== SLC6A12 – Sodium- and chloride-dependent betaine transporter, Homo sapiens ==

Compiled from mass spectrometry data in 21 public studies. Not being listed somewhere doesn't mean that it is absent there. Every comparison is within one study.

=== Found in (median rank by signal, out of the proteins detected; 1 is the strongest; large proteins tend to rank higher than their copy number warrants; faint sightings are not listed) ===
* primary hepatocytes  rank 2600 of 5400 (2 studies, 2100 to 3100)
* liver  rank 2600 of 5600 (9 studies, middle half 2400 to 3100)
* hepatocytes  rank 2800 of 5200 (2 studies, 2700 to 2900)
* kidney  rank 3600 of 6400 (1 study)
* kidney cortex  rank 4200 of 6200 (1 study)
* prefrontal cortex  rank 5200 of 8500 (1 study)

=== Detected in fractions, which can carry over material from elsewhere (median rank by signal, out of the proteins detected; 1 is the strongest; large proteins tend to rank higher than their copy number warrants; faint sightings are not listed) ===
* brain microvessels, microvessels  rank 210 of 1600 (1 study)
* cerebral cortex, microvessels  rank 570 of 6100 (1 study)

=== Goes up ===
* CAF-induced MDSC vs immature dendritic cells [monocyte-derived myeloid cells from healthy human blood donors]: quantified only in CAF-induced MDSC (n=3)

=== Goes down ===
* development group (neonates and infants) vs children and adults [brain microvessels isolated from post-mortem human cortex]: 2.2x (n=10)
* hepatocellular carcinoma tumor vs adjacent non-tumor tissue [liver tissue from patients with hepatocellular carcinoma]: 2.8x (n=124)

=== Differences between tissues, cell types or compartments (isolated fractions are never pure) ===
* isolated cerebral vessels vs bulk cortical tissue [cortical brain tissue of healthy adult humans]: 30x higher (n=4)
* hepatic stellate cells vs hepatocytes [Homo sapiens]: quantified only in Hepatocytes (n=3)
* liver sinusoidal endothelial cells vs hepatocytes [Homo sapiens]: quantified only in Hepatocytes (n=3)

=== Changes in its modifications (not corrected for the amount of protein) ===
* S599 phosphorylation (P48065): copanlisib (24 h) vs vehicle control (24 h) [human pancreatic ductal adenocarcinoma cells]: 2.2x lower (n=3)
* S599 phosphorylation (P48065): copanlisib plus subasumstat (24 h) vs vehicle control (24 h) [human pancreatic ductal adenocarcinoma cells]: 2x lower (n=3)